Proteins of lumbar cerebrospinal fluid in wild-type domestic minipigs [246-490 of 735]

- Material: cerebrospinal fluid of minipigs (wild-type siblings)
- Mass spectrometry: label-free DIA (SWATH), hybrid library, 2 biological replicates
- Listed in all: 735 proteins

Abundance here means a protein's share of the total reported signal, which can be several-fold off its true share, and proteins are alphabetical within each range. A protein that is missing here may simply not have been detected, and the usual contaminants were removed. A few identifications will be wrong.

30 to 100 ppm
- Ig-like domain-containing protein (A0A075B7H9)
- Ig-like domain-containing protein (A0A075B7I5)
- Ig-like domain-containing protein (A0A075B7J0)
- Ig-like domain-containing protein (A0A286ZSX6)
- Ig-like domain-containing protein (A0A287AA42)
- Ig-like domain-containing protein (A0A287BH28)
- A0A5G2QPJ4
- A0A5G2QWF5
- Ig-like domain-containing protein (A0A8W4FHY5)
- ADAM like decysin 1 (ADAMDEC1)
- Adiponectin (ADIPOQ)
- Agrin (AGRN)
- Adenylate kinase isoenzyme 1 (AK1)
- CD166 antigen (ALCAM)
- Insulin-like growth factor-binding protein complex acid labile subunit (ALS)
- Alpha-amylase (AMY2)
- Apolipoprotein B (APOB)
- Apolipoprotein C-II (APOC2)
- Armadillo like helical domain containing 4 (ARMH4)
- Renin receptor (ATP6AP2)
- Alpha-2-glycoprotein 1, zinc-binding (AZGP1)
- Brain abundant membrane attached signal protein 1 (BASP1)
- Complement C1q subcomponent subunit A (C1QA)
- Complement C1q B chain (C1QB)
- Complement component 4 binding protein alpha (C4BPA)
- Complement C5 (C5)
- Complement component C8 beta chain (C8B)
- Complement C8 gamma chain (C8G)
- Carbonic anhydrase (CA1)
- Carbonic anhydrase (CA2)
- Carbonic anhydrase 3 (CA3)
- Cell adhesion molecule 2 (CADM2)
- Cell adhesion molecule 3 (CADM3)
- Calcitonin-related polypeptide beta (CALCB)
- Calmodulin 3 (CALM3)
- Calreticulin (CALR)
- Catalase (CAT)
- CD109 antigen (CD109)
- Ia antigen-associated invariant chain (CD74)
- Cadherin-1 (CDH1)
- Cadherin-5 (CDH5)
- Chordin like 1 (CHRDL1)
- Creatine kinase B-type (CKB)
- Calsyntenin-3 (CLSTN3)
- Ciliary neurotrophic factor receptor subunit alpha (CNTFR)
- Contactin 4 (CNTN4)
- Collagen alpha-3(VI) chain (COL6A3)
- Collectin-12 (COLEC12)
- Carboxypeptidase D (CPD)
- Carboxypeptidase Q (CPQ)
- protein disulfide-isomerase (CRELD1)
- Cysteine rich secretory protein 3 (CRISP3)
- Cystatin E/M (CST6)
- Carboxypeptidase (CTSA)
- Cathepsin D (CTSD)
- Protein CutA (CUTA)
- Cytokine like 1 (CYTL1)
- Decorin (DCN)
- Dipeptidyl peptidase 2 (DPP7)
- Extracellular matrix protein 2 (ECM2)
- EF-hand calcium binding domain 14 (EFCAB14)
- Ephrin-A1 (EFNA1)
- receptor protein-tyrosine kinase (EPHA4)
- Ig-like domain-containing protein (F1STC2)
- Fatty acid-binding protein, adipocyte (FABP4)
- Brain-type fatty acid-binding protein (fabp7)
- Fibrillin-1 (FBN1)
- Fibroblast growth factor receptor (FGFR1)
- Fibroblast growth factor receptor (FGFR2)
- Fibroleukin (FGL2)
- Fibromodulin (FMOD)
- Folate receptor 3 (gamma) (FOLR1)
- Alpha-galactosidase (GLA)
- Glycerol-3-phosphate dehydrogenase [NAD(+)] (GPD1)
- Glucose-6-phosphate isomerase (GPI)
- glutathione peroxidase (GPX3)
- Glutathione S-transferase (GSTP1)
- Factor VII-activating protease (HABP2)
- Hemoglobin subunit epsilon (HBE1)
- HGF activator (HGFAC)
- Endoplasmic reticulum chaperone BIP (HSPA5)
- HtrA serine peptidase 1 (HTRA1)
- Intercellular adhesion molecule 5 (ICAM5)
- Iduronate 2-sulfatase (IDS)
- Immunoglobulin superfamily containing leucine-rich repeat protein (ISLR)
- Integrin beta-like protein 1 (ITGBL1)
- Integral membrane protein 2B (ITM2B)
- Mast/stem cell growth factor receptor Kit (KIT)
- Neural cell adhesion molecule L1 (L1CAM)
- Laminin subunit beta-1 (LAMB1)
- Laminin subunit gamma-1 (LAMC1)
- Phosphatidylcholine-sterol acyltransferase (LCAT)
- Galectin-3-binding protein (LGALS3BP)
- C1q domain-containing protein (LOC110258310)
- Complement C1q and tumor necrosis factor-related protein 9A (LOC110258312)
- Protein S100 (LOC110258323)
- Leucine rich repeat containing 4B (LRRC4B)
- Latent-transforming growth factor beta-binding protein 4 (LTBP4)
- Myelin-associated glycoprotein (MAG)
- Complement C1s subcomponent (MASP1)
- Myoglobin (MB)
- Cell surface glycoprotein MUC18 (MCAM)
- Multiple epidermal growth factor-like domains protein 10 (MEGF10)
- Myelin protein zero like 1 (MPZL1)
- Neural cell adhesion molecule 1 (NCAM1)
- NELL2-interacting cell ontogeny regulator 1 (NICOL1)
- Nucleoside diphosphate kinase (NME1)
- Neural proliferation, differentiation and control 1 (NPDC1)
- Neuronal pentraxin 2 (NPTX2)
- Neurexin-1 (NRXN1)
- Neurexin 3 (NRXN3)
- Tyrosine-protein kinase receptor (NTRK2)
- Out at first protein homolog (OAF)
- Noelin isoform 4 (OLFM1)
- Osteomodulin (OMD)
- Parkinson disease protein 7 homolog (PARK7)
- Protocadherin 1 (PCDH1)
- Protein-L-isoaspartate(D-aspartate) O-methyltransferase (PCMT1)
- Neuroendocrine convertase 1 (PCSK1)
- Platelet-derived growth factor subunit B (PDGFB)
- Protein disulfide-isomerase (PDIA3)
- Proenkephalin-B (PDYN)
- Xaa-Pro dipeptidase (PEPD)
- Phosphoglycerate mutase (PGAM2)
- Peptidase inhibitor 16 (PI16)
- Phosphoinositide-3-kinase-interacting protein 1 (PIK3IP1)
- 5'-3' exonuclease PLD3 (PLD3)
- Periostin (POSTN)
- Peptidyl-prolyl cis-trans isomerase A (PPIA)
- Peroxiredoxin-6 (PRDX6)
- Proline rich transmembrane protein 3 (PRRT3)
- Receptor-type tyrosine-protein phosphatase delta (PTPRD)
- Receptor-type tyrosine-protein phosphatase S (PTPRF)
- Receptor-type tyrosine-protein phosphatase gamma (PTPRG)
- Protein tyrosine phosphatase receptor type N2 (PTPRN2)
- Alpha-1,4 glucan phosphorylase (PYGM)
- Retinoic acid receptor responder protein 2 (RARRES2)
- Repulsive guidance molecule A isoform 3 (RGMA)
- Repulsive guidance molecule BMP co-receptor b (RGMB)
- Reticulon 4 receptor like 2 (RTN4RL2)
- Protein S100-A1 (S100A1)
- Methanethiol oxidase (SELENBP1)
- Thyroxine-binding globulin (SERPINA7)
- Serpin family I member 1 (SERPINI1)
- Seizure 6-like protein 2 (SEZ6L2)
- Secreted frizzled-related protein 4 (SFRP4)
- Signal regulatory protein alpha (SIRPA)
- Superoxide dismutase [Cu-Zn] (SOD1)
- Testican-1 (SPOCK1)
- Testican-2 (SPOCK2)
- Spondin-2 (SPON2)
- Secreted phosphoprotein 24 (SPP2)
- Somatostatin (SST)
- Transforming growth factor-beta-induced protein ig-h3 (TGFBI)
- Thrombospondin-1 (THBS1)
- Transmembrane protein 132A (TMEM132A)
- Tubulin alpha chain (TUBA1A)
- Vascular cell adhesion molecule 1 (VCAM1)
- Versican core protein (VCAN)
- Vimentin (VIM)
- V-set and transmembrane domain-containing protein 2A (VSTM2A)
- Tyrosine 3-monooxygenase/tryptophan 5-monooxygenase activation protein beta (YWHAB)

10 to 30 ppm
- Ig-like domain-containing protein (A0A075B7I9)
- Uncharacterized protein (A0A286ZLN6)
- Ig-like domain-containing protein (A0A286ZMU4)
- Ig-like domain-containing protein (A0A287AUR4)
- Ig-like domain-containing protein (A0A287B5G0)
- Ig-like domain-containing protein (A0A287BMT4)
- Trans-Golgi network integral membrane protein 2 (A0A5G2QCF0)
- Protein ABHD14A (ABHD14A)
- Actin beta like 2 (ACTBL2)
- Adenosine deaminase 2 (ADA2)
- Disintegrin and metalloproteinase domain-containing protein 10 (ADAM10)
- ADAM metallopeptidase domain 22 (ADAM22)
- A disintegrin and metalloproteinase with thrombospondin motifs 1 (ADAMTS1)
- Adhesion G protein-coupled receptor L1 (ADGRL1)
- Pro-adrenomedullin (ADM)
- ceramidase (ASAH1)
- Tyrosine-protein kinase receptor UFO (AXL)
- Flavin reductase (NADPH) (BLVRB)
- C-C motif chemokine (CCL14)
- C-C motif chemokine (CCL16)
- CCN family member 2 (CCN2)
- CD44 antigen (CD44)
- CD99 antigen-like protein 2 (CD99L2)
- Cadherin 11 (CDH11)
- Cadherin-6 (CDH6)
- Cadherin EGF LAG seven-pass G-type receptor 2 (CELSR2)
- Complement factor properdin (CFP)
- Leukocyte cell-derived chemotaxin 1 (CNMD)
- Collagen alpha-1(XIV) chain (COL14A1)
- Collagen type III alpha 1 chain (COL3A1)
- Macrophage colony-stimulating factor 1 (CSF1)
- Cathepsin F (CTSF)
- Dihydropyrimidinase-related protein 2 (DPYSL2)
- phosphopyruvate hydratase (ENO2)
- Coagulation factor V (F5)
- Fibulin-7 (FBLN7)
- Ficolin-2 (FCN2)
- FXYD domain-containing ion transport regulator (FXYD6)
- Neutral alpha-glucosidase AB (GANAB)
- Growth arrest-specific protein 6 (GAS6)
- GDNF family receptor alpha-2 (GFRA2)
- Ganglioside GM2 activator (GM2A)
- Glypican-1 (GPC1)
- Phosphatidylinositol-glycan-specific phospholipase D (GPLD1)
- Beta-hexosaminidase (HEXB)
- Haptoglobin (HP)
- Heat shock protein family A (Hsp70) member 8 (HSPA8)
- ICOS ligand (ICOSLG)
- Insulin-like growth factor-binding protein 5 (IGFBP5)
- Immunoglobulin superfamily member 1 (IGSF1)
- Laminin subunit alpha-2 (LAMA2)
- Lectin, mannose binding 2 (LMAN2)
- Uncharacterized protein (LOC110258309)
- Leucine rich repeat neuronal 1 (LRRN1)
- Lymphocyte antigen 6H (LY6H)
- Tyrosine-protein kinase Mer (MERTK)
- Macrophage migration inhibitory factor (MIF)
- Beta-microseminoprotein (MSMB)
- NPC intracellular cholesterol transporter 1 (NPC1)
- C-type natriuretic peptide (NPPC)
- Neuropeptide Y (NPY)
- Neurexophilin (NXPH1)
- Tubulin beta chain (P02554)
- Lysozyme C-2 (P12068)
- non-specific serine/threonine protein kinase (PAK2)
- Protocadherin 9 (PCDH9)
- Protocadherin gamma-C3 (PCDHGA4)
- Platelet-derived growth factor subunit A (PDGFA)
- Profilin (PFN1)
- N-acetylmuramoyl-L-alanine amidase (PGLYRP2)
- Reticulon 4 receptor (RTN4R)
- Sodium channel regulatory subunit beta-3 (SCN3B)
- Semaphorin-3G (SEMA3G)
- Plasma serine protease inhibitor preproprotein (SERPINA5)
- Anion exchange protein (SLC4A1)
- SPARC related modular calcium binding 1 (SMOC1)
- VPS10 domain-containing receptor SorCS1 (SORCS1)
- Testican-3 (SPOCK3)
- Thrombospondin-2 (THBS2)
- Tenascin (TNC)
- Thioredoxin (TXN)
- Vasorin (VASN)
- Xylosyltransferase 1 (XYLT1)